Title: Drosophila melanogaster Dmel\CG2269 (Uncharacterized protein, isoform B)

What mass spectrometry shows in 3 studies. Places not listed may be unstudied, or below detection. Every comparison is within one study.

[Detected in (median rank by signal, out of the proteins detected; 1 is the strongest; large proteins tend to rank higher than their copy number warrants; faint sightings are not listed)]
* larva  rank 1400 of 5000 (1 study)
* head  rank 1400 of 5100 (2 studies, 440 to 2300)
* prepupa  rank 2100 of 6900 (1 study)